**Protein abundance in a zinc-limited Mycolicibacterium smegmatis mutant lacking the altRP operon [1-339 of 1359]**

An altRP operon deletion mutant of Mycolicibacterium smegmatis mc2155 was grown in Sauton's medium without added zinc, leaving about 100 nM zinc. The altRP operon encodes zinc-independent paralogues of several ribosomal proteins that normally bind zinc, and these paralogues are induced when zinc runs short. Total cellular protein was measured by label-free shotgun proteomics using spectral counts.

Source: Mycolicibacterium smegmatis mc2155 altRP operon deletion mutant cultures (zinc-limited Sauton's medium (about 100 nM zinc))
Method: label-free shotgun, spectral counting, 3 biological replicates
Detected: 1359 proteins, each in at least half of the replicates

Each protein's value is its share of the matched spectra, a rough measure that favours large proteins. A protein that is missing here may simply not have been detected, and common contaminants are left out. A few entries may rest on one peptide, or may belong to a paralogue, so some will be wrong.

| Gene or accession | Protein name | Share (ppm) |
| --- | --- | --- |
| mIHF | Integration host factor | 26000 |
| MSMEG_2695 | 35 kDa protein | 22000 |
| tuf | Elongation factor Tu | 17000 |
| rplA | Large ribosomal subunit protein uL1 | 14000 |
| MSMEG_6049 | Secreted protein | 12000 |
| rpsI | Small ribosomal subunit protein uS9 | 12000 |
| tsf | Elongation factor Ts | 12000 |
| MSMEG_0024 | Peptidyl-prolyl cis-trans isomerase | 10000 |
| rpsD | Small ribosomal subunit protein uS4 | 9700 |
| groES | Co-chaperonin GroES | 8800 |
| hup | DNA-binding protein HupB | 8200 |
| gapA | Glyceraldehyde-3-phosphate dehydrogenase | 7700 |
| MSMEG_5790 | Uncharacterized protein MSMEG_5790/MSMEI_5637 | 7700 |
| mspB | Porin MspB | 7300 |
| groEL2 | Chaperonin GroEL 2 | 7100 |
| MSMEG_6189 | CRP-like cAMP-activated global transcriptional regulator | 7000 |
| MSMEG_2079 | Alcohol dehydrogenase | 6900 |
| MSMEG_1365 |  | 6800 |
| rpsG | Small ribosomal subunit protein uS7 | 6700 |
| rpsQ | Small ribosomal subunit protein uS17 | 6600 |
| MSMEG_3811 | Universal stress protein family protein, putative | 6200 |
| MSMEG_4533 | Sulfate-binding protein | 6100 |
| rplB | Large ribosomal subunit protein uL2 | 5500 |
| MSMEG_2352 |  | 5400 |
| rpsF | Small ribosomal subunit protein bS6 | 5100 |
| dnaK | Chaperone protein DnaK | 5100 |
| MSMEG_4283 |  | 5000 |
| MSMEG_6398 | Antigen 85-A | 4900 |
| ndk | Nucleoside diphosphate kinase | 4900 |
| MSMEG_4891 | Alkyl hydroperoxide reductase C | 4700 |
| rplM | Large ribosomal subunit protein uL13 | 4700 |
| rpsP | Small ribosomal subunit protein bS16 | 4700 |
| MSMEG_1652 | O-acetylhomoserine sulfhydrylase | 4600 |
| wag31 | Cell wall synthesis protein Wag31 | 4600 |
| MSMEG_3507 | Fructose-bisphosphate aldolase class 1 | 4300 |
| MSMEG_6431 | Nucleoid-associated protein EspR | 4100 |
| frr | Ribosome-recycling factor | 3900 |
| rplD | Large ribosomal subunit protein uL4 | 3800 |
| greA | Transcription elongation factor GreA | 3800 |
| MSMEG_0422 | Transferase | 3700 |
| MSMEG_2351 |  | 3700 |
| MSMEG_3124 |  | 3700 |
| garA | Glycogen accumulation regulator GarA | 3700 |
| MSMEG_0559 | Probable cold shock protein A | 3500 |
| rplE | Large ribosomal subunit protein uL5 | 3500 |
| MSMEG_6934 |  | 3500 |
| rplC | Large ribosomal subunit protein uL3 | 3400 |
| bpa | Bacterial proteasome activator | 3400 |
| rpsH | Small ribosomal subunit protein uS8 | 3300 |
| infA | Translation initiation factor IF-1 | 3300 |
| MSMEG_5732 | Monooxygenase | 3200 |
| MSMEG_2727 | Glutamate binding protein | 3200 |
| MSMEG_6859 | Oxidoreductase | 3200 |
| MSMEG_6282 | KanY protein | 3200 |
| rpsS | Small ribosomal subunit protein uS19 | 3100 |
| MSMEG_1165 | Nucleotide-binding protein MSMEG_1165 | 3100 |
| metK | S-adenosylmethionine synthase | 3100 |
| MSMEG_2027 | Nitroreductase | 3100 |
| MSMEG_6822 | Beta-lactamase | 3000 |
| adk | Adenylate kinase | 3000 |
| MSMEG_1513 | Luciferase-like domain-containing protein | 2900 |
| MSMEG_2850 | Mycobacterial family protein 11 protein | 2900 |
| recA | Protein RecA | 2900 |
| rpoA | DNA-directed RNA polymerase subunit alpha | 2800 |
| rplJ | Large ribosomal subunit protein uL10 | 2800 |
| MSMEG_1345 |  | 2700 |
| rpsE | Small ribosomal subunit protein uS5 | 2600 |
| MSMEG_4064 | Zinc-binding alcohol dehydrogenase | 2600 |
| MSMEG_5789 | Putative thiosulfate sulfurtransferase | 2600 |
| rplF | Large ribosomal subunit protein uL6 | 2600 |
| pgk | Phosphoglycerate kinase | 2600 |
| MSMEG_5183 | 3-Hydroxyacyl-CoA dehydrogenase | 2500 |
| rbpA | RNA polymerase-binding protein RbpA | 2500 |
| MSMEG_1474 |  | 2500 |
| MSMEG_4303 | Methyltransferase | 2500 |
| rpsJ | Small ribosomal subunit protein uS10 | 2500 |
| MSMEG_0643 | Extracellular solute-binding protein, family protein 5, putative | 2500 |
| MSMEG_4476 | Uncharacterized protein | 2400 |
| MSMEG_4920 | Probable acetyl-CoA acetyltransferase | 2400 |
| MSMEG_3147 |  | 2300 |
| MSMEG_1807 | Biotin-dependent acyl-coenzyme A carboxylase alpha3 subunit | 2300 |
| MSMEG_6783 | Integral membrane protein | 2300 |
| rimP | Ribosome maturation factor RimP | 2200 |
| MSMEG_5524 |  | 2200 |
| MSMEG_6518 | Uncharacterized protein MSMEG_6518/MSMEI_6344 | 2200 |
| MSMEG_3247 | Branched-chain amino acid ABC transporter substrate-binding protein | 2200 |
| MSMEG_2941 | NAD dependent epimerase/dehydratase family protein | 2200 |
| MSMEG_1051 | Immunogenic protein MPB64/MPT64 | 2200 |
| MSMEG_6747 | Oxidoreductase | 2200 |
| MSMEG_6059 | IrpA | 2200 |
| rpsT | Small ribosomal subunit protein bS20 | 2200 |
| rpmC | Large ribosomal subunit protein uL29 | 2100 |
| MSMEG_0835 |  | 2100 |
| MSMEG_5070 | Trypsin | 2100 |
| MSMEG_0243 | Haemophore haem-binding domain-containing protein | 2100 |
| rpsC | Small ribosomal subunit protein uS3 | 2000 |
| eno | Enolase | 2000 |
| MSMEG_5412 | Immunogenic protein MPT63 | 2000 |
| MSMEG_0935 |  | 2000 |
| tig | Trigger factor | 2000 |
| MSMEG_3099 |  | 2000 |
| rpmF | Large ribosomal subunit protein bL32 | 2000 |
| MSMEG_1602 |  | 2000 |
| rplI | Large ribosomal subunit protein bL9 | 2000 |
| rplX | Large ribosomal subunit protein uL24 | 1900 |
| MSMEG_1028 | Geranylgeranyl reductase | 1900 |
| MSMEG_1950 | CsbD family protein | 1900 |
| MSMEG_6941 | R3H domain-containing protein | 1900 |
| MSMEG_4222 |  | 1900 |
| MSMEG_2766 | DUF3710 domain-containing protein | 1900 |
| MSMEG_0114 | Extracellular solute-binding protein, family protein 3 | 1900 |
| MSMEG_5782 |  | 1800 |
| MSMEG_4281 |  | 1800 |
| MSMEG_5680 | Glyoxalase family protein | 1800 |
| MSMEG_6076 |  | 1800 |
| MSMEG_5837 | Glutathione peroxidase | 1800 |
| MSMEG_0919 | HBHA-like protein | 1800 |
| MSMEG_5029 | Alkanal monooxygenase alpha chain | 1800 |
| MSMEG_3255 | DoxX subfamily protein, putative | 1800 |
| MSMEG_4906 | ThiS family protein | 1700 |
| MSMEG_6292 | Transcription elongation factor GreA | 1700 |
| MSMEG_2750 | Iron-dependent repressor IdeR | 1700 |
| fbpB | Diacylglycerol acyltransferase/mycolyltransferase Ag85B | 1700 |
| trpC | Indole-3-glycerol phosphate synthase | 1700 |
| MSMEG_6938 | ParB-like partition proteins | 1700 |
| MSMEG_3620 | Luciferase-like domain-containing protein | 1700 |
| MSMEG_2378 |  | 1700 |
| MSMEG_4306 | Uncharacterized protein | 1600 |
| MSMEG_5273 | Beta-ketoadipyl CoA thiolase | 1600 |
| MSMEG_3618 | Alanine and proline-rich secreted protein Apa | 1600 |
| rpsB | Small ribosomal subunit protein uS2 | 1600 |
| rplS | Large ribosomal subunit protein bL19 | 1600 |
| MSMEG_3004 | Deazaflavin-dependent nitroreductase family protein | 1600 |
| fgd | F420-dependent glucose-6-phosphate dehydrogenase | 1600 |
| MSMEG_0550 | Putative aliphatic sulfonates-binding protein | 1600 |
| MSMEG_2974 | Peptidyl-prolyl cis-trans isomerase | 1600 |
| MSMEG_3662 | Mannose-binding lectin | 1600 |
| MSMEG_2410 | Serine-threonine protein kinase | 1600 |
| groEL1 | Chaperonin GroEL 1 | 1500 |
| panC | Pantothenate synthetase | 1500 |
| MSMEG_0002 | 6-phosphogluconate dehydrogenase, decarboxylating | 1500 |
| MSMEG_1236 | Mpr protein | 1500 |
| MSMEG_2111 | Secreted chorismate mutase | 1500 |
| rplN | Large ribosomal subunit protein uL14 | 1500 |
| MSMEG_0372 | Oxidoreductase, short chain dehydrogenase/reductase family protein | 1500 |
| rpsK | Small ribosomal subunit protein uS11 | 1500 |
| MSMEG_1657 |  | 1500 |
| MSMEG_4921 |  | 1500 |
| rpsM | Small ribosomal subunit protein uS13 | 1500 |
| MSMEG_5486 | Peptidase S1 and S6, chymotrypsin/Hap | 1500 |
| MSMEG_4971 | Probable nitronate monooxygenase | 1500 |
| rpmA | Large ribosomal subunit protein bL27 | 1500 |
| MSMEG_6086 | Antibiotic biosynthesis monooxygenase domain protein | 1500 |
| MSMEG_5568 | Clavaldehyde dehydrogenase | 1500 |
| MSMEG_6579 | Haemophore haem-binding domain-containing protein | 1500 |
| MSMEG_3235 | ABC-type amino acid transport system, secreted component | 1400 |
| MSMEG_0710 |  | 1400 |
| MSMEG_0903 |  | 1400 |
| thpA | D-threitol-binding protein | 1400 |
| MSMEG_0194 | Serine esterase, cutinase family protein | 1400 |
| MSMEG_2731 | Uncharacterized protein MSMEG_2731/MSMEI_2664 | 1400 |
| MSMEG_3739 |  | 1400 |
| rplU | Large ribosomal subunit protein bL21 | 1400 |
| MSMEG_6746 | Oxidoreductase, aldo/keto reductase family protein | 1400 |
| MSMEG_1954 | ABC1 family protein | 1400 |
| MSMEG_6256 |  | 1400 |
| rpsA | Small ribosomal subunit protein bS1 | 1400 |
| MSMEG_6753 | Oxidoreductase, short chain dehydrogenase/reductase family protein | 1400 |
| MSMEG_4692 | Uncharacterized protein MSMEG_4692/MSMEI_4575 | 1400 |
| MSMEG_1514 | Luciferase-like domain-containing protein | 1400 |
| MSMEG_4722 | NADP-dependent 3-hydroxy acid dehydrogenase YdfG | 1300 |
| MSMEG_1634 | Probable forkhead-associated protein | 1300 |
| MSMEG_5512 | Magnesium chelatase | 1300 |
| dps | DNA protection during starvation protein | 1300 |
| mtrA | DNA-binding response regulator MtrA | 1300 |
| ssb | Single-stranded DNA-binding protein | 1300 |
| atpA | ATP synthase subunit alpha | 1300 |
| MSMEG_6913 | Transcriptional regulatory protein | 1300 |
| rbfA | Ribosome-binding factor A | 1300 |
| MSMEG_5427 |  | 1300 |
| MSMEG_0233 | Lipoprotein Lpps | 1300 |
| MSMEG_4242 | Transcriptional regulatory protein | 1300 |
| MSMEG_5696 | 'Cold-shock' DNA-binding domain protein | 1300 |
| proB | Glutamate 5-kinase | 1300 |
| MSMEG_2092 | D-aminopeptidase | 1300 |
| MSMEG_5196 | Fasciclin domain protein | 1300 |
| MSMEG_6804 | Sugar ABC transporter substrate-binding protein | 1200 |
| MSMEG_3489 | SGNH hydrolase-type esterase domain-containing protein | 1200 |
| MSMEG_4917 | Tetratricopeptide repeat domain protein | 1200 |
| MSMEG_4296 | Protease | 1200 |
| rplK | Large ribosomal subunit protein uL11 | 1200 |
| MSMEG_4497 | PhoH-like protein | 1200 |
| MSMEG_3778 |  | 1200 |
| MSMEG_2408 | Aldo-keto reductase MSMEG_2408/MSMEI_2347 | 1200 |
| MSMEG_4753 | thioredoxin-dependent peroxiredoxin | 1200 |
| atpD | ATP synthase subunit beta | 1200 |
| MSMEG_5240 |  | 1200 |
| MSMEG_2658 | Beta-lactamase | 1200 |
| MSMEG_1108 | Hydrolase, alpha/beta fold family protein | 1200 |
| acpM | Meromycolate extension acyl carrier protein | 1200 |
| sigH | ECF RNA polymerase sigma factor SigH | 1200 |
| rplQ | Large ribosomal subunit protein bL17 | 1200 |
| pdxS | Pyridoxal 5'-phosphate synthase subunit PdxS | 1200 |
| MSMEG_3012 | Acetyl-CoA acetyltransferases | 1200 |
| MSMEG_2449 |  | 1200 |
| MSMEG_6289 | Trypsin | 1200 |
| MSMEG_2667 | HpcH/HpaI aldolase/citrate lyase family protein, putative | 1100 |
| MSMEG_0224 | O-methyltransferase MdmC | 1100 |
| MSMEG_1528 | Cutinase | 1100 |
| MSMEG_5130 | Probable monoacyl phosphatidylinositol tetramannoside-binding protein LpqW | 1100 |
| MSMEG_4362 | Universal stress protein family protein | 1100 |
| MSMEG_1419 | Mitomycin antibiotics/polyketide fumonisin biosynthesis protein | 1100 |
| MSMEG_5222 |  | 1100 |
| MSMEG_3793 |  | 1100 |
| MSMEG_3227 |  | 1100 |
| MSMEG_3619 | Short chain dehydrogenase | 1100 |
| rplV | Large ribosomal subunit protein uL22 | 1100 |
| MSMEG_0711 |  | 1100 |
| obg | GTPase Obg | 1100 |
| MSMEG_1603 | Uncharacterized oxidoreductase MSMEG_1603/MSMEI_1564 | 1100 |
| MSMEG_3884 | DUF4333 domain-containing protein | 1100 |
| prcA | Proteasome subunit alpha | 1100 |
| dapD | 2,3,4,5-tetrahydropyridine-2,6-dicarboxylate N-succinyltransferase | 1100 |
| rplW | Large ribosomal subunit protein uL23 | 1100 |
| fmt | Methionyl-tRNA formyltransferase | 1100 |
| MSMEG_2010 | Stress responsive A/B Barrel Domain superfamily protein | 1100 |
| MSMEG_0505 | Probable sugar ABC transporter, substrate-binding protein, putative | 1100 |
| MSMEG_4199 | Phospholipid-binding protein, PBP family | 1100 |
| MSMEG_3042 |  | 1100 |
| MSMEG_4141 | Luciferase-like domain-containing protein | 1100 |
| MSMEG_6291 | D-amino-acid dehydrogenase | 1100 |
| MSMEG_3580 | Antigen 85-C | 1100 |
| MSMEG_1694 |  | 1000 |
| MSMEG_6092 | Nucleoid-associated protein Lsr2 | 1000 |
| MSMEG_1471 |  | 1000 |
| MSMEG_6050 | Solute-binding lipoprotein | 1000 |
| MSMEG_6520 |  | 1000 |
| MSMEG_0416 | Uncharacterized protein | 1000 |
| MSMEG_3477 | Possible inv protein | 990 |
| MSMEG_1878 |  | 990 |
| MSMEG_5068 | Iron-sulfur cluster carrier protein | 990 |
| MSMEG_4272 | HesB/YadR/YfhF family protein | 990 |
| MSMEG_2430 |  | 980 |
| MSMEG_4684 | Ribose-5-phosphate isomerase B | 980 |
| MSMEG_4742 | Clavaldehyde dehydrogenase | 970 |
| MSMEG_1654 | Isocitrate dehydrogenase [NADP] | 970 |
| MSMEG_5438 |  | 970 |
| MSMEG_0220 | Monoacylglycerol lipase | 970 |
| MSMEG_0383 |  | 970 |
| MSMEG_1819 |  | 970 |
| MSMEG_1934 | ATP-binding protein | 970 |
| MSMEG_4188 | Short chain dehydrogenase | 970 |
| MSMEG_2426 | Nitrogen regulatory protein P-II | 960 |
| MSMEG_6630 | Uncharacterized protein MSMEG_6630 | 960 |
| MSMEG_3645 | BFN domain-containing protein | 960 |
| MSMEG_0121 | Rhamnolipids biosynthesis 3-oxoacyl-[acyl-carrier-protein] reductase | 960 |
| MSMEG_0600 | 3-oxoacyl-[acyl-carrier-protein] reductase MabA | 950 |
| MSMEG_4755 | Peptidase M20 | 950 |
| MSMEG_0790 | Hydrolase, NUDIX family protein | 940 |
| MSMEG_0911 |  | 940 |
| MSMEG_6280 | Nucleoid-associated protein MSMEG_6280 | 940 |
| MSMEG_3137 | Oxidoreductase | 940 |
| MSMEG_4121 | GntR-family protein transcriptional regulator | 940 |
| MSMEG_3138 |  | 930 |
| MSMEG_5771 | Uncharacterized protein | 930 |
| MSMEG_4351 | Oxidoreductase YjgI | 930 |
| MSMEG_0394 | Uncharacterized protein | 930 |
| regX3 | Sensory transduction protein RegX3 | 920 |
| MSMEG_3242 | Starvation-inducible DNA-binding protein or fine tangled pili major subunit | 920 |
| MSMEG_5368 |  | 920 |
| MSMEG_2940 | Probable transcriptional regulatory protein MSMEG_2940/MSMEI_2866 | 910 |
| MSMEG_2117 | Beta-glucoside-specific EII permease | 910 |
| MSMEG_4396 | Isochorismatase hydrolase | 910 |
| MSMEG_6929 | Integral membrane protein MviN, putative | 910 |
| MSMEG_5428 |  | 910 |
| MSMEG_3640 |  | 910 |
| MSMEG_1996 | N5,N10-methylenetetrahydromethanopterin reductase-related protein | 910 |
| proA | Gamma-glutamyl phosphate reductase | 900 |
| MSMEG_3106 | Quinone oxidoreductase | 900 |
| MSMEG_0252 |  | 900 |
| thiG | Thiazole synthase | 890 |
| MSMEG_0539 | CRP-like cAMP-activated global transcriptional regulator | 890 |
| MSMEG_3766 | Uncharacterized protein | 890 |
| MSMEG_2625 |  | 880 |
| fadD32 | Long-chain-fatty-acid--AMP ligase FadD32 | 870 |
| MSMEG_5328 | dUTPase | 870 |
| MSMEG_2436 |  | 850 |
| MSMEG_2961 |  | 840 |
| MSMEG_3059 | Esterase | 840 |
| MSMEG_3204 | Nitroreductase | 840 |
| MSMEG_2026 | Short chain dehydrogenase | 840 |
| MSMEG_0814 | Membrane protein | 830 |
| MSMEG_2007 | HpcE protein | 830 |
| MSMEG_5081 | DUF3117 domain-containing protein | 830 |
| MSMEG_4709 | Enoyl-CoA hydratase | 820 |
| MSMEG_3422 | D-isomer specific 2-hydroxyacid dehydrogenase, NAD-binding | 820 |
| lprG | Lipoarabinomannan carrier protein LprG | 820 |
| MSMEG_1836 |  | 800 |
| rpmD | Large ribosomal subunit protein uL30 | 790 |
| MSMEG_3095 | D-ribose-binding periplasmic protein | 790 |
| MSMEG_4558 | PemK-like protein | 780 |
| MSMEG_4999 | Bacterial extracellular solute-binding protein, family protein 5 | 770 |
| MSMEG_5246 | NAD(P)H nitroreductase acg | 770 |
| MSMEG_5431 |  | 770 |
| sucC | Succinate--CoA ligase [ADP-forming] subunit beta | 760 |
| cwsA | Cell wall synthesis protein CwsA | 760 |
| MSMEG_1958 | endopeptidase La | 750 |
| MSMEG_2976 |  | 750 |
| MSMEG_0754 | DUF3151 domain-containing protein | 750 |
| MSMEG_6286 | Putative aminotransferase MSMEG_6286/MSMEI_6121 | 750 |
| glyA | Serine hydroxymethyltransferase | 740 |
| MSMEG_0753 | DUF4878 domain-containing protein | 740 |
| MSMEG_1476 |  | 740 |
| murG | UDP-N-acetylglucosamine--N-acetylmuramyl-(pentapeptide) pyrophosphoryl-undecaprenol N-acetylglucosamine transferase | 740 |
| hisC | Histidinol-phosphate aminotransferase | 740 |
| MSMEG_0268 | Transcriptional regulator, GntR family protein | 730 |
| MSMEG_3123 |  | 730 |
| MSMEG_5042 |  | 730 |
| MSMEG_2641 | Enoyl-CoA hydratase | 730 |
| MSMEG_5102 | ABC transporter ATP-binding protein | 730 |
| MSMEG_1430 | Transcriptional regulator, TetR family protein | 730 |
| MSMEG_0491 | Transcriptional regulator, LacI family protein | 730 |
| MSMEG_3581 | FabG protein | 720 |
| MSMEG_3044 |  | 720 |
| MSMEG_1039 | Periplasmic binding protein | 710 |
| MSMEG_4700 |  | 710 |
| MSMEG_4907 | CysO-cysteine peptidase | 710 |
| MSMEG_4673 |  | 710 |
| MSMEG_4327 | 3-oxoacyl-[acyl-carrier-protein] synthase 1 | 700 |
| MSMEG_1567 | Alpha/beta hydrolase family protein | 700 |
| MSMEG_5832 |  | 690 |
| MSMEG_5666 | DUF2630 domain-containing protein | 690 |
| fabD | Malonyl CoA-acyl carrier protein transacylase | 680 |
| MSMEG_0216 | 3-hydroxyacyl-CoA dehydrogenase | 680 |
| MSMEG_5114 | Acyl-CoA synthase | 680 |
| MSMEG_4295 | Hydrolase, alpha/beta fold family protein | 680 |
| MSMEG_6047 | Cation ABC transporter, periplasmic cation-binding protein, putative | 680 |
| pdxT | Pyridoxal 5'-phosphate synthase subunit PdxT | 680 |
| MSMEG_0834 | Tuberculin related peptide | 680 |

Translation factors EF-Tu and EF-Ts, ribosomal proteins, chaperones (GroES, GroEL2, DnaK) and nucleoid proteins dominate the list. Alkyl hydroperoxide reductase C and the porin MspB also rank highly.